== EXOSC4 Exosome complex component RRP41, Homo sapiens [Q9NPD3] (entries 1 to 230 of 690) ==

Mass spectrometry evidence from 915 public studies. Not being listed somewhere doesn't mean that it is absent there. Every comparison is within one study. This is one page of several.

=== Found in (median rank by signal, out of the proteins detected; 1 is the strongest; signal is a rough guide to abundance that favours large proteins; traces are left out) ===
• jejunal enteroids	no. 470 of 6700 (1 study)
• CD8+ CAR-T cells	no. 630 of 6400 (1 study)
• CD4+ T cells	no. 840 of 7700 (2 studies, 590 to 1100)
• PSN1 cells	no. 910 of 8900 (1 study)
• HEK293 Flp-In cells	no. 920 of 8400 (1 study)
• hESC-derived organoids	no. 860 of 7200 (1 study)
• Merkel cell carcinoma xenograft tumor (Homo sapiens with Mus musculus)	no. 1100 of 11000 (1 study)
• trophectoderm-like cells	no. 970 of 8600 (1 study)
• A431 cells	no. 990 of 7900 (3 studies, 940 to 1500)
• HMC3 cells	no. 1000 of 8100 (2 studies, 990 to 1100)
• Flp-In T-REx 293 cells	no. 1100 of 8300 (1 study)
• SK-MEL-147 cells	no. 1100 of 8000 (1 study)
• NCI-H23 cells	no. 950 of 5400 (2 studies, 530 to 1400)
• intestine	no. 660 of 2600 (1 study)
• Flp-In 293 cells	no. 1100 of 7700 (1 study)
• neural stem cells	no. 1200 of 8400 (2 studies, 750 to 1600)
• telencephalic organoids	no. 1100 of 5900 (1 study)
• OV81.2 cells	no. 1300 of 7200 (1 study)
• BLM cells	no. 1300 of 7700 (1 study)
• differentiated neural progenitor cells	no. 1200 of 5900 (1 study)
• MD55A3 cells	no. 1300 of 7700 (1 study)
• neural progenitor cells	no. 1300 of 7300 (3 studies, 1200 to 2500)
• U-87 MG cells	no. 1400 of 7900 (2 studies, 1100 to 1700)
• D283 Med cells	no. 1500 of 9600 (1 study)
• AC16 cells	no. 1300 of 6500 (2 studies, 870 to 1700)
• OV231 cells	no. 1400 of 7200 (1 study)
• iPSC-derived midbrain progenitor cells	no. 1300 of 6700 (1 study)
• lymphoma cell lines	no. 1600 of 9100 (1 study)
• lung adenocarcinoma cells	no. 1400 of 7100 (2 studies, 580 to 2200)
• induced pluripotent stem cells	no. 1400 of 7300 (18 studies, middle half 1100 to 1800)
• blastocyst	no. 1300 of 5800 (1 study)
• HBLAK cells	no. 850 of 2400 (1 study)
• HD-MB03 cells	no. 1100 of 4300 (2 studies, 1000 to 1300)
• T-REx-293 cells	no. 1500 of 7100 (2 studies, 1100 to 1900)
• H9 embryonic stem cells	no. 1200 of 4600 (1 study)
• OPM-2 cells	no. 1700 of 8100 (1 study)
• B-ALL cells	no. 800 of 1800 (1 study)
• SUM159PT cells	no. 1400 of 6000 (4 studies, 900 to 3700)
• HEK293T cells	no. 1400 of 5500 (42 studies, middle half 1100 to 1800)
• HL-60 cells	no. 1400 of 5500 (4 studies, 540 to 2900)
• mobilized peripheral blood CD34+ cells	no. 1700 of 8300 (1 study)
• HSC-6 cells	no. 1100 of 3200 (1 study)
• embryonic stem cells	no. 1600 of 7100 (6 studies, 860 to 3800)
• MEG-01 cells	no. 1600 of 7300 (2 studies, 900 to 2400)
• imBMEP-A cells	no. 1100 of 3500 (1 study)
• hCMEC/D3 cells	no. 1400 of 5500 (2 studies, 740 to 2100)
• BE(2)-C cells	no. 1400 of 5400 (2 studies, 1100 to 1800)
• ChiPS4 cells	no. 1200 of 3900 (1 study)
• pluripotent stem cells	no. 1500 of 5600 (1 study)
• SK-N-BE(2) cells	no. 1600 of 6600 (2 studies, 1300 to 1900)
• A2780 cells	no. 1600 of 6100 (4 studies, 1300 to 2100)
• teratoma	no. 1200 of 3400 (1 study)
• BEAS-2B cells	no. 1400 of 5100 (2 studies, 1300 to 1600)
• Huh7 xenograft tumor (Homo sapiens with Mus musculus)	no. 1300 of 4400 (1 study)
• melanoma	no. 1700 of 7300 (3 studies, 1600 to 3800)
• A1847 cells	no. 1300 of 4400 (1 study)
• LP-1 cells	no. 1800 of 8100 (1 study)
• OCI-AML2 cells	no. 1500 of 5200 (2 studies, 1200 to 1800)
• cultured cancer cells	no. 1900 of 8300 (1 study)
• JeKo-1 cells	no. 1500 of 5500 (1 study)
• SK-N-BE(2)-C cells	no. 1400 of 4700 (1 study)
• induced hepatocytes	no. 1600 of 5900 (1 study)
• EGI-1 cells	no. 1600 of 5800 (1 study)
• Jurkat cells	no. 1700 of 6500 (15 studies, middle half 1400 to 2100)
• leukemic stem/progenitor cells	no. 1900 of 7800 (1 study)
• UM-UC-3 cells	no. 1400 of 4100 (2 studies, 790 to 1900)
• iPSC-derived endothelial cells	no. 1700 of 6700 (1 study)
• SW480 cells	no. 1800 of 6900 (7 studies, 880 to 2200)
• SKM-1 cells	no. 1700 of 6000 (1 study)
• HAP1 cells	no. 1800 of 7000 (12 studies, middle half 1400 to 2600)
• iPSC-derived dopaminergic neurons	no. 2000 of 8800 (1 study)
• liver sinusoidal endothelial cells	no. 1800 of 6800 (1 study)
• HEK293 cells	no. 1700 of 6100 (41 studies, middle half 1300 to 2000)
• MV4-11 cells	no. 1700 of 6300 (6 studies, 1200 to 3200)
• Expi293F cells	no. 1300 of 3400 (1 study)
• 1411H cells	no. 990 of 2100 (1 study)
• jejunal mucosa	no. 1700 of 6400 (1 study)
• RKO cells	no. 1500 of 4700 (8 studies, middle half 1200 to 1700)
• 1321N1 cells	no. 2300 of 11000 (1 study)
• SK-MEL-2 cells	no. 1800 of 6600 (1 study)
• pancreatic cancer cells	no. 1800 of 6300 (3 studies, 1400 to 2200)
• T24 cells	no. 1500 of 4400 (4 studies, 1100 to 3600)
• HMy2.C1R cells	no. 2000 of 7700 (1 study)
• melanoma tumor	no. 1200 of 2700 (1 study)
• OECM-1 cells	no. 1800 of 6700 (1 study)
• SW620 cells	no. 1800 of 6500 (5 studies, 1200 to 2500)
• HT-29 cells	no. 1900 of 7500 (5 studies, 1700 to 3800)
• SCC-25 cells	no. 1300 of 3300 (1 study)
• K562 cells	no. 1700 of 5900 (22 studies, middle half 1300 to 2400)
• MO3.13 cells	no. 1100 of 2400 (2 studies, 980 to 1200)
• Huh7 cells	no. 1900 of 7300 (10 studies, middle half 1600 to 2300)
• RD cells	no. 2000 of 7700 (2 studies, 1800 to 2200)
• chronic lymphocytic leukemia cells	no. 1500 of 4000 (2 studies, 1100 to 1800)
• A375R cells	no. 1700 of 5600 (1 study)
• QBI-293 cells	no. 1900 of 7000 (1 study)
• H4 neuroglioma cells	no. 1400 of 3500 (1 study)
• A375 cells	no. 1800 of 6000 (13 studies, middle half 1600 to 2400)
• NCI-H1975 cells	no. 1700 of 5500 (2 studies, 1600 to 1800)
• hematopoietic stem cells	no. 1400 of 3500 (1 study)
• HK-2 cells	no. 1600 of 4600 (2 studies, 1500 to 1700)
• MIA PaCa-2 cells	no. 1800 of 5600 (10 studies, middle half 1300 to 2800)
• GAMG cells	no. 2000 of 7400 (1 study)
• fibroblasts	no. 1800 of 6100 (2 studies, 1300 to 2400)
• PEO1 cells	no. 1900 of 6300 (1 study)
• HaCaT cells	no. 1700 of 5400 (4 studies, 1200 to 2100)
• H460 cells	no. 1600 of 4800 (2 studies, 1500 to 1700)
• HEK293A cells	no. 1600 of 4400 (1 study)
• tumor pericytes	no. 1800 of 5600 (1 study)
• MOLM-13 cells	no. 1800 of 5800 (3 studies, 640 to 2200)
• H1299 cells	no. 2000 of 7300 (3 studies, 910 to 2300)
• brainstem organoids	no. 1300 of 3000 (1 study)
• VM-Cub-1 cells	no. 1200 of 2400 (1 study)
• cholangiocytes	no. 2100 of 7500 (1 study)
• OVCAR-3 cells	no. 2200 of 8700 (2 studies, 2100 to 2300)
• iPSC-derived cardiac cells	no. 2000 of 6800 (1 study)
• KG-1 cells	no. 1900 of 6000 (1 study)
• KG-1a cells	no. 1900 of 6000 (1 study)
• AML cells	no. 1900 of 6000 (3 studies, 1300 to 3000)
• embryo	no. 830 of 1200 (1 study)
• A549 cells (Homo sapiens with Influenza B virus)	no. 1800 of 5300 (1 study)
• DU145 cells	no. 1900 of 6200 (2 studies, 1800 to 2100)
• BT40 cells	no. 1700 of 4600 (1 study)
• H441 cells	no. 2100 of 7600 (3 studies, 1900 to 3500)
• SIG-M5 cells	no. 1900 of 5800 (1 study)
• stem cell-derived islets	no. 1700 of 4700 (1 study)
• SaOS-2 cells	no. 2000 of 7000 (1 study)
• OE33 cells	no. 1700 of 4600 (2 studies, 1200 to 2100)
• CHP-212 cells	no. 1100 of 1900 (1 study)
• spleen	no. 1400 of 3200 (1 study)
• double-positive cells	no. 1900 of 5800 (1 study)
• HT-1080 cells	no. 1800 of 5000 (5 studies, 1100 to 2500)
• MKL-1 cells (Homo sapiens with Merkel cell polyomavirus)	no. 1600 of 3900 (1 study)
• SW48 cells	no. 1400 of 3400 (1 study)
• KYSE-270 cells	no. 2300 of 8300 (1 study)
• prostate cancer cells	no. 2300 of 8400 (2 studies, 2200 to 2500)
• HepG2 cells	no. 1900 of 5800 (19 studies, middle half 1600 to 2400)
• IMR-90 cells	no. 2200 of 7500 (1 study)
• naive pluripotent stem cells	no. 1700 of 4300 (1 study)
• SK-N-BE(2) cells (Homo sapiens with Human alphaherpesvirus 3)	no. 1900 of 5600 (1 study)
• MDA-MB-415 cells	no. 1600 of 4000 (1 study)
• SH-SY5Y cells	no. 2200 of 7500 (13 studies, middle half 1500 to 2800)
• colorectal cancer organoids	no. 2000 of 6300 (2 studies, 1800 to 2300)
• SD-1 cells	no. 2000 of 5700 (1 study)
• peripheral blood mononuclear cells	no. 2000 of 6300 (3 studies, 1700 to 4300)
• OCI-AML5 cells	no. 2000 of 5900 (1 study)
• SK-MEL-28 cells	no. 2700 of 11000 (1 study)
• colon organoids	no. 2200 of 7500 (1 study)
• THP-1 cells	no. 1800 of 4800 (15 studies, middle half 1500 to 2200)
• 1BR3-hTERT cells	no. 2300 of 7400 (1 study)
• PLB-985 cells	no. 2000 of 5900 (1 study)
• HCT116 cells	no. 1900 of 5100 (32 studies, middle half 1700 to 2500)
• SET-2 cells	no. 2000 of 5900 (1 study)
• SW1463 cells	no. 2400 of 8600 (1 study)
• RT-112 cells	no. 1300 of 2600 (2 studies, 1200 to 1500)
• MCF10A cells	no. 2100 of 6300 (7 studies, 1500 to 2600)
• epidermis of skin equivalent	no. 1600 of 3700 (1 study)
• neurons	no. 2000 of 5800 (1 study)
• H1792 cells	no. 1400 of 2900 (1 study)
• skin organoid epidermis	no. 2200 of 7100 (1 study)
• induced neurons	no. 2000 of 5400 (4 studies, 1700 to 2900)
• 22Rv1 cells	no. 1900 of 5100 (8 studies, middle half 1500 to 2600)
• A431/CCKBR cells	no. 1600 of 3500 (1 study)
• A549-ACE2 cells (Homo sapiens with Severe acute respiratory syndrome coronavirus 2)	no. 2000 of 5400 (2 studies, 1500 to 2400)
• OMM2.3 cells	no. 1500 of 3300 (1 study)
• HEK293T cells (Homo sapiens with Severe acute respiratory syndrome coronavirus 2)	no. 2000 of 5200 (1 study)
• NB4 cells	no. 1900 of 4900 (2 studies, 1700 to 2000)
• LS180 cells	no. 2800 of 11000 (1 study)
• OCI-AML3 cells	no. 1800 of 4300 (3 studies, 1800 to 2200)
• A549-ACE2 cells	no. 2000 of 5400 (2 studies, 1600 to 2400)
• NCI-H292 cells	no. 2100 of 6000 (1 study)
• EA.hy926 cells	no. 2400 of 7900 (2 studies, 1600 to 3200)
• rectal cancer	no. 1700 of 4000 (1 study)
• PL-21 cells	no. 2100 of 5700 (1 study)
• hepatic progenitor cells	no. 1600 of 3400 (1 study)
• HUVEC-CS cells	no. 2100 of 5900 (1 study)
• C1R cells	no. 1300 of 2200 (1 study)
• EBC-1 cells	no. 2000 of 5000 (2 studies, 1800 to 2100)
• EOL-1 cells	no. 2100 of 5900 (1 study)
• VL-17A cells	no. 2200 of 6100 (1 study)
• glioma stem cells	no. 2300 of 7000 (3 studies, 1400 to 2700)
• SK-N-SH cells	no. 1600 of 3300 (1 study)
• SUP-T1 cells	no. 1500 of 2700 (2 studies, 1000 to 1900)
• pancreatic stellate cells	no. 1800 of 4200 (1 study)
• U2OS cells	no. 2000 of 5000 (15 studies, middle half 1600 to 2100)
• triple-negative breast cancer cells	no. 1300 of 2300 (1 study)
• NCI-H1650 cells	no. 1600 of 3300 (1 study)
• kidney organoids	no. 1700 of 3500 (1 study)
• RS4;11 cells	no. 2200 of 5800 (1 study)
• MFM223 and MDA-MB-231 cells	no. 2400 of 6900 (1 study)
• RH36 cells	no. 1900 of 4300 (1 study)
• trophoblast stem cells	no. 2100 of 5200 (2 studies, 1800 to 2300)
• epidermis	no. 1400 of 2400 (2 studies)
• LNCaP cells	no. 2000 of 5000 (6 studies, 1400 to 2700)
• naive T cells	no. 2100 of 5400 (1 study)
• medulloblastoma tumor	no. 2600 of 8300 (1 study)
• SK-N-SH cells (Homo sapiens with West Nile virus)	no. 1600 of 3200 (1 study)
• RERF-LC-KJ cells	no. 1600 of 3300 (1 study)
• HSMM-C3 cells	no. 1800 of 4100 (1 study)
• tonsil	no. 2000 of 5000 (1 study)
• HPAF-II cells	no. 1700 of 3400 (2 studies, 1000 to 2400)
• H1944 cells	no. 1500 of 2700 (1 study)
• endothelial colony forming cells	no. 2600 of 8300 (1 study)
• Panc 10.05 cells	no. 2100 of 5500 (1 study)
• CD34+ hematopoietic stem/progenitor cells	no. 2400 of 7000 (1 study)
• hepatocyte-like cells	no. 1700 of 3300 (1 study)
• MDA-MB-231 cells	no. 2000 of 4700 (31 studies, middle half 1600 to 2700)
• neural stem cell spheroids	no. 1500 of 2600 (1 study)
• iPSC-derived myoblasts	no. 2200 of 5700 (1 study)
• HEL92.1.7 cells	no. 2200 of 5800 (1 study)
• SK-N-SH cells (Homo sapiens with Japanese encephalitis virus)	no. 1600 of 3200 (1 study)
• MCF-7 cells	no. 2100 of 5000 (21 studies, middle half 1800 to 2600)
• pancreatic islets	no. 2400 of 6900 (1 study)
• Hep3B2.1-7 cells	no. 2400 of 6600 (1 study)
• colon cancer cells	no. 2300 of 6100 (1 study)
• pelvis bone marrow	no. 2200 of 5500 (1 study)
• SNU-387 cells	no. 2400 of 6300 (2 studies, 2200 to 2500)
• glioblastoma cells	no. 2500 of 7200 (3 studies, 1700 to 3800)
• HUVEC	no. 2400 of 6500 (5 studies, 1900 to 2900)
• DLD-1 cells	no. 1900 of 4200 (8 studies, middle half 1600 to 2200)
• microglia	no. 2500 of 7200 (1 study)
• KM12SM cells	no. 2400 of 6700 (1 study)
• CuFi-5 cells	no. 1800 of 3700 (1 study)
• NT2-D1 cells	no. 2100 of 4800 (1 study)
• MelJuSo cells	no. 2100 of 5000 (2 studies, 2000 to 2200)
• CCRF-CEM cells	no. 1800 of 3600 (1 study)
• brain endothelial cells	no. 2800 of 8500 (1 study)
• SQ20B cells	no. 1700 of 3200 (1 study)
• Ramos cells	no. 2000 of 4500 (5 studies, 1100 to 2500)
• aortic endothelial cells	no. 2800 of 8600 (1 study)
• LPS141 cells	no. 2500 of 6600 (1 study)